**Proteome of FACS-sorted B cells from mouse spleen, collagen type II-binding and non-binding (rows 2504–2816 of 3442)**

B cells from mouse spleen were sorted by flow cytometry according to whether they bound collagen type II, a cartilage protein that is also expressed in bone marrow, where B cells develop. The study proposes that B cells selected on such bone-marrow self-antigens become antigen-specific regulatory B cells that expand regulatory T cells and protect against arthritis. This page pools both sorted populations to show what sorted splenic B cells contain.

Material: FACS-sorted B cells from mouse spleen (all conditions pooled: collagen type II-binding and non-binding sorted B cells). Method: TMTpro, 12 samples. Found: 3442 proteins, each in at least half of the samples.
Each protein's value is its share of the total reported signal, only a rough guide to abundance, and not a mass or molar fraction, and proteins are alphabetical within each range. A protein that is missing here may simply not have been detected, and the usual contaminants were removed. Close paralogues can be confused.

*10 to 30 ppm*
Aaas (Aladin); Abhd17b (Alpha/beta hydrolase domain-containing protein 17B); Abi3 (ABI gene family member 3); Abt1 (Activator of basal transcription 1); Acot9/Acot10 (Acyl-coenzyme A thioesterase 9, mitochondrial); Acp1 (Low molecular weight phosphotyrosine protein phosphatase); Acsl3 (Fatty acid CoA ligase Acsl3); Adk (Adenosine kinase); Agpat3 (1-acyl-sn-glycerol-3-phosphate acyltransferase gamma); Aida (Axin interactor, dorsalization-associated protein); Akna (Microtubule organization protein AKNA); Ap2a2 (AP-2 complex subunit alpha-2); Ap3b1 (AP-3 complex subunit beta-1); Ap3d1 (AP-3 complex subunit delta-1).
Arb2a (Cotranscriptional regulator ARB2A); Arfgap1 (ADP-ribosylation factor GTPase-activating protein 1); Arg1 (Arginase-1); Arhgap30 (Rho GTPase-activating protein 30); Arid2 (AT-rich interactive domain-containing protein 2); Armc1 (Armadillo repeat-containing protein 1); Atad2 (ATPase family AAA domain-containing protein 2); Atp1b1 (Sodium/potassium-transporting ATPase subunit beta-1); Aup1 (Lipid droplet-regulating VLDL assembly factor AUP1); Bag5 (BAG family molecular chaperone regulator 5); Basp1 (Brain acid soluble protein 1); Bcl7b (B-cell CLL/lymphoma 7 protein family member B); Bles03 (UPF0696 protein C11orf68 homolog); Bloc1s1 (Biogenesis of lysosome-related organelles complex 1 subunit 1).
Bphl (Serine hydrolase BPHL); Brcc3 (Lys-63-specific deubiquitinase BRCC36); Brd1 (Bromodomain-containing protein 1); Brd9 (Bromodomain-containing protein 9); Brox (BRO1 domain-containing protein BROX); Bsg (Basigin); Ca2 (Carbonic anhydrase 2); Cab39l (Calcium-binding protein 39-like); Camk1d/Camk1 (Calcium/calmodulin-dependent protein kinase type 1D); Capn2 (Calpain-2 catalytic subunit); Ccdc137 (Coiled-coil domain-containing protein 137); Ccdc150 (Coiled-coil domain-containing protein 150); Ccdc9 (Coiled-coil domain-containing protein 9); Ccdc90b (Coiled-coil domain-containing protein 90B, mitochondrial).
Ccm2 (Cerebral cavernous malformations protein 2 homolog); Cd19 (B-lymphocyte antigen CD19); Cd36 (Platelet glycoprotein 4); Cd38 (ADP-ribosyl cyclase/cyclic ADP-ribose hydrolase 1); Cd47 (Leukocyte surface antigen CD47); Cdk2 (Cyclin-dependent kinase 2); Cds2 (Phosphatidate cytidylyltransferase 2); Cep120 (Centrosomal protein of 120 kDa); Cfap20 (Cilia- and flagella-associated protein 20); Chp1 (Calcineurin B homologous protein 1); Clic4 (Chloride intracellular channel protein 4); Cobll1 (Cordon-bleu protein-like 1); Commd10 (COMM domain-containing protein 10); Copg2 (Coatomer subunit gamma-2).
Cops8 (COP9 signalosome complex subunit 8); Copz1 (Coatomer subunit zeta-1); Coq8a (Atypical kinase COQ8A, mitochondrial); Creld2 (Protein disulfide isomerase Creld2); Csnk2a2 (Casein kinase II subunit alpha'); Cul2 (Cullin-2); Cux1 (Homeobox protein cut-like 1); Cwc25 (Pre-mRNA-splicing factor CWC25 homolog); Cyb5a (Cytochrome b5); Dck (Deoxycytidine kinase); Dctn4 (Dynactin subunit 4); Dennd3 (DENN domain-containing protein 3); Dennd4b (DENN domain-containing protein 4B); Dffb (DNA fragmentation factor subunit beta).
Dhx38 (Pre-mRNA-splicing factor ATP-dependent RNA helicase PRP16); Dnajb6/Dnajb7 (DnaJ homolog subfamily B member 6); Dnajc19 (Mitochondrial import inner membrane translocase subunit TIM14); Dpm1 (Dolichol-phosphate mannosyltransferase subunit 1); Dtd1 (D-aminoacyl-tRNA deacylase 1); Dync1li1 (Cytoplasmic dynein 1 light intermediate chain 1); Dyrk1a/Dyrk1b (Dual specificity tyrosine-phosphorylation-regulated kinase 1A); Eed (Polycomb protein EED); Ehmt1 (Histone-lysine N-methyltransferase EHMT1); Elp1 (Elongator complex protein 1); Elp3 (Elongator complex protein 3); Emc8 (ER membrane protein complex subunit 8); Endog (Endonuclease G, mitochondrial); Entpd5 (Ectonucleoside triphosphate diphosphohydrolase 5).
Eppk1 (Epiplakin); Ercc4 (DNA repair endonuclease XPF); Erlec1 (Endoplasmic reticulum lectin 1); Exoc1 (Exocyst complex component 1); Exoc4 (Exocyst complex component 4); Exosc4 (Exosome complex component RRP41); Farsa (Phenylalanine--tRNA ligase alpha subunit); Fbxo22 (F-box only protein 22); Fcgrt (IgG receptor FcRn large subunit p51); Fech (Ferrochelatase, mitochondrial); Fgr (Tyrosine-protein kinase Fgr); Fmo5 (Flavin-containing monooxygenase 5); Foxred1 (FAD-dependent oxidoreductase domain-containing protein 1); Gak (Cyclin-G-associated kinase).
Galk1 (Galactokinase); Gatb (Glutamyl-tRNA(Gln) amidotransferase subunit B, mitochondrial); Gbe1 (1,4-alpha-glucan-branching enzyme); Gfm2 (Ribosome-releasing factor 2, mitochondrial); Ggct (Gamma-glutamylcyclotransferase); Ghdc (GH3 domain-containing protein); Gk (Glycerol kinase); Glipr2 (Golgi-associated plant pathogenesis-related protein 1); Gmeb1 (Glucocorticoid modulatory element-binding protein 1); Gngt2 (Guanine nucleotide-binding protein G(I)/G(S)/G(O) subunit gamma-T2); Gnl2 (Nucleolar GTP-binding protein 2); Gorasp2 (Golgi reassembly-stacking protein 2); Gstz1 (Maleylacetoacetate isomerase); Gtf3c3 (General transcription factor IIIC, polypeptide 3).
Hdac2 (Histone deacetylase 2); Hddc2 (5'-deoxynucleotidase HDDC2); Hectd1 (E3 ubiquitin-protein ligase HECTD1); Hexa (Beta-hexosaminidase subunit alpha); Hexim1 (Protein HEXIM1); Hgsnat (Heparan-alpha-glucosaminide N-acetyltransferase); Hira (Protein HIRA); Hmbs (Porphobilinogen deaminase); Hook3 (Protein Hook homolog 3); Hsf1 (Heat shock factor protein 1); Hspa1l (Heat shock 70 kDa protein 1-like); Ifit3 (Interferon-induced protein with tetratricopeptide repeats 3); Il4i1 (L-amino-acid oxidase); Imp4 (U3 small nucleolar ribonucleoprotein protein IMP4).
Ints12 (Integrator complex subunit 12); IntS13 (Integrator complex subunit 13); Ints3 (Integrator complex subunit 3); Ints6 (Integrator complex subunit 6); Irf2bpl (Probable E3 ubiquitin-protein ligase IRF2BPL); Iscu (Iron-sulfur cluster assembly enzyme ISCU); Kat7 (Histone acetyltransferase KAT7); Klc4 (Kinesin light chain 4); Kpna1 (Importin subunit alpha-5); Las1l (Ribosomal biogenesis protein LAS1L); Lrch3 (DISP complex protein LRCH3); Map2k4 (Dual specificity mitogen-activated protein kinase kinase 4); Marcksl1 (MARCKS-related protein); Mat2b (Methionine adenosyltransferase 2 subunit beta).
Med27 (Mediator of RNA polymerase II transcription subunit 27); Mef2d (Myocyte-specific enhancer factor 2D); Mettl14 (N(6)-adenosine-methyltransferase non-catalytic subunit METTL14); Mff (Mitochondrial fission factor); Mien1 (Migration and invasion enhancer 1); Mnat1 (CDK-activating kinase assembly factor MAT1); Mob2 (MOB kinase activator 2); Mphosph8 (M-phase phosphoprotein 8); Mpp1 (55 kDa erythrocyte membrane protein); Mrgbp (MRG/MORF4L-binding protein); Mrpl13 (Large ribosomal subunit protein uL13m); Mrpl39 (Large ribosomal subunit protein mL39); Mrpl43 (Large ribosomal subunit protein mL43); Mrpl51 (Large ribosomal subunit protein mL51).
Mrps22 (Small ribosomal subunit protein mS22); Mrps30 (Large ribosomal subunit protein mL65); Mrps31 (Small ribosomal subunit protein mS31); Mtif2 (Translation initiation factor IF-2, mitochondrial); Mtpn (Myotrophin); Mtr (Methionine synthase); Mycbp (c-Myc-binding protein); Ncln (BOS complex subunit NCLN); Ncor2 (Nuclear receptor corepressor 2); Ndufv3 (NADH:ubiquinone oxidoreductase core subunit V3); Necap2 (Adaptin ear-binding coat-associated protein 2); Nemf (Ribosome quality control complex subunit NEMF); Nhlrc2 (NHL repeat-containing protein 2); Nit1 (Deaminated glutathione amidase).
Nkap/Nkapl (NF-kappa-B-activating protein); Nktr (NK-tumor recognition protein); Nle1 (Notchless protein homolog 1); Nln (Neurolysin, mitochondrial); Noc2l (Nucleolar complex protein 2 homolog); Nol8 (Nucleolar protein 8); Nom1 (Nucleolar MIF4G domain-containing protein 1); Nop9 (Nucleolar protein 9); Npc1 (NPC intracellular cholesterol transporter 1); Nr3c1 (Glucocorticoid receptor); Nsa2 (Ribosome biogenesis protein NSA2 homolog); Nudcd1 (NudC domain-containing protein 1); Nudcd2 (NudC domain-containing protein 2); Oard1 (ADP-ribose glycohydrolase OARD1).
Pam16 (Mitochondrial import inner membrane translocase subunit TIM16); Parp14 (Protein mono-ADP-ribosyltransferase PARP14); Parvg (Gamma-parvin); Paxbp1 (PAX3- and PAX7-binding protein 1); Pc (Pyruvate carboxylase, mitochondrial); Pcif1 (mRNA (2'-O-methyladenosine-N(6)-)-methyltransferase); Pdcd2 (Programmed cell death protein 2); Pdcl3 (Phosducin-like protein 3); Pdpr (Pyruvate dehydrogenase phosphatase regulatory subunit, mitochondrial); Pgam5 (Serine/threonine-protein phosphatase PGAM5, mitochondrial); Phax (Phosphorylated adapter RNA export protein); Phpt1 (14 kDa phosphohistidine phosphatase); Pigk (GPI-anchor transamidase); Pin4 (Peptidyl-prolyl cis-trans isomerase NIMA-interacting 4).
Plekho2 (Pleckstrin homology domain-containing family O member 2); Poglut1 (Protein O-glucosyltransferase 1); Pold3 (DNA polymerase delta subunit 3); Poldip2 (Polymerase delta-interacting protein 2); Polr1e (DNA-directed RNA polymerase I subunit RPA49); Pon2 (Serum paraoxonase/arylesterase 2); Pou2f2/Pou2f3 (POU domain, class 2, transcription factor 2); Pphln1 (Periphilin-1); Ppie (Peptidyl-prolyl cis-trans isomerase E); Ppp1r21 (Protein phosphatase 1 regulatory subunit 21); Ppp2cb (Serine/threonine-protein phosphatase 2A catalytic subunit beta isoform); Ppp4r1 (Serine/threonine-protein phosphatase 4 regulatory subunit 1); Prkdc (DNA-dependent protein kinase catalytic subunit); Prpsap1 (Phosphoribosyl pyrophosphate synthase-associated protein 1).
Psmb6 (Proteasome subunit beta type-6); Psmd9 (26S proteasome non-ATPase regulatory subunit 9); Psmg1 (Proteasome assembly chaperone 1); Ptms (Parathymosin); Ptpn7 (Tyrosine-protein phosphatase non-receptor type 7); Pus10 (tRNA pseudouridine synthase Pus10); Pycr2 (Pyrroline-5-carboxylate reductase 2); Q5EBG8 (Uncharacterized protein C1orf50 homolog); Rab24 (Ras-related protein Rab-24); Rab3gap1 (Rab3 GTPase-activating protein catalytic subunit); Rabep1 (Rab GTPase-binding effector protein 1); Ramac (RNA guanine-N7 methyltransferase activating subunit); Rcsd1 (CapZ-interacting protein); Rfxap (Regulatory factor X-associated protein).
Rgs10 (Regulator of G-protein signaling 10); Rheb (GTP-binding protein Rheb); Rhot1/Rhot2 (Mitochondrial Rho GTPase 1); Rin3 (Ras and Rab interactor 3); Ring1 (E3 ubiquitin-protein ligase RING1); Ripk3 (Receptor-interacting serine/threonine-protein kinase 3); Rmdn3 (Regulator of microtubule dynamics protein 3); Rnaseh2b (Ribonuclease H2 subunit B); Rpap1 (RNA polymerase II-associated protein 1); Rpf1 (Ribosome production factor 1); Rpp30 (Ribonuclease P protein subunit p30); Rps28 (Small ribosomal subunit protein eS28); Rpusd2 (Pseudouridylate synthase RPUSD2); Rrp1b (Ribosomal RNA processing protein 1 homolog B).
Runx3 (Runt-related transcription factor 3); Rwdd1 (RWD domain-containing protein 1); Sbf1 (Myotubularin-related protein 5); Sec16a (Protein transport protein Sec16A); Sec23a (Protein transport protein Sec23A); Sel1l (Protein sel-1 homolog 1); Sema4d (Semaphorin-4D); Sh2d3c (SH2 domain-containing protein 3C); Slc15a4 (Solute carrier family 15 member 4); Slc25a19 (Mitochondrial thiamine pyrophosphate carrier); Slc2a1 (Solute carrier family 2, facilitated glucose transporter member 1); Slu7 (Pre-mRNA-splicing factor SLU7); Snapin (SNARE-associated protein Snapin); Snrpe (Small nuclear ribonucleoprotein E).
Snx30 (Sorting nexin-30); Snx4 (Sorting nexin-4); Sp1 (Transcription factor Sp1); Sppl2a (Signal peptide peptidase-like 2A); Srp19 (Signal recognition particle 19 kDa protein); Strn3 (Striatin-3); Stt3b (Dolichyl-diphosphooligosaccharide--protein glycosyltransferase subunit STT3B); Suz12 (Polycomb protein Suz12); Syne2 (Nesprin-2); Taco1 (Translational activator of cytochrome c oxidase 1); Taf8 (Transcription initiation factor TFIID subunit 8); Tasor (Protein TASOR); Tbc1d8b (TBC1 domain family member 8B); Tceanc2 (Transcription elongation factor A N-terminal and central domain-containing protein 2).
Tcirg1 (V-type proton ATPase subunit a); Tent4b (Terminal nucleotidyltransferase 4B); Tesl1 (Testin); Thyn1 (Thymocyte nuclear protein 1); Timm23 (Mitochondrial import inner membrane translocase subunit Tim23); Tmem126a (Transmembrane protein 126A); Tmem209 (Transmembrane protein 209); Tmub1 (Transmembrane and ubiquitin-like domain-containing protein 1); Tpm2 (Tropomyosin beta chain); Trappc12 (Trafficking protein particle complex subunit 12); Trappc5 (Trafficking protein particle complex subunit 5); Trappc9 (Trafficking protein particle complex subunit 9); Trim14 (Tripartite motif-containing protein 14); Trim24 (Transcription intermediary factor 1-alpha).
Trmt61a (tRNA (adenine(58)-N(1))-methyltransferase catalytic subunit TRMT61A); Tsg101 (Tumor susceptibility gene 101 protein); Ttc33 (Tetratricopeptide repeat protein 33); Tut1 (Speckle targeted PIP5K1A-regulated poly(A) polymerase); Tut4 (Terminal uridylyltransferase 4); Txlna (Alpha-taxilin); Uba3 (NEDD8-activating enzyme E1 catalytic subunit); Ube2h (Ubiquitin-conjugating enzyme E2 H); Ubfd1 (Ubiquitin domain-containing protein UBFD1); Ubr7 (Putative E3 ubiquitin-protein ligase UBR7); Uck1 (Uridine-cytidine kinase 1); Unc13d (Protein unc-13 homolog D); Usp24 (Ubiquitin carboxyl-terminal hydrolase 24); Usp47 (Ubiquitin carboxyl-terminal hydrolase 47).
Usp48 (Ubiquitin carboxyl-terminal hydrolase 48); Utp25 (U3 small nucleolar RNA-associated protein 25 homolog); Vamp8 (Vesicle-associated membrane protein 8); Vars2 (Valine--tRNA ligase, mitochondrial); Vma22 (Vacuolar ATPase assembly protein VMA22); Vps11 (Vacuolar protein sorting-associated protein 11 homolog); Vps39 (Vam6/Vps39-like protein); Vta1 (Vacuolar protein sorting-associated protein VTA1 homolog); Vwa5a (von Willebrand factor A domain-containing protein 5A); Washc1 (WASH complex subunit 1); Washc2 (WASH complex subunit 2); Washc4 (WASH complex subunit 4); Wdr18 (WD repeat-containing protein 18); Wdr76 (WD repeat-containing protein 76).
Xpnpep1 (Xaa-Pro aminopeptidase 1); Zc3hc1 (Zinc finger C3HC-type protein 1); Zgpat (Zinc finger CCCH-type with G patch domain-containing protein); Znf326 (DBIRD complex subunit ZNF326); Znf740 (Zinc finger protein 740).